== Oryctolagus cuniculus Proteasome subunit beta (PSMB4) ==

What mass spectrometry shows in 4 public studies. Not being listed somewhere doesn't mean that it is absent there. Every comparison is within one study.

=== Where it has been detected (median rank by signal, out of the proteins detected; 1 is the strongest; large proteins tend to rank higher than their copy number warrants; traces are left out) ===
seminal plasma  no. 290 of 460 (1 study)
heart left ventricle  no. 1200 of 4300 (1 study)
liver (Oryctolagus cuniculus with Rabbit haemorrhagic disease virus)  no. 670 of 1200 (1 study)

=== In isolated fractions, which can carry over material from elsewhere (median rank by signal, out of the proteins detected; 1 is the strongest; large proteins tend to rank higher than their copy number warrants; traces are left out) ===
brain, extracellular vesicles  no. 170 of 1600 (1 study)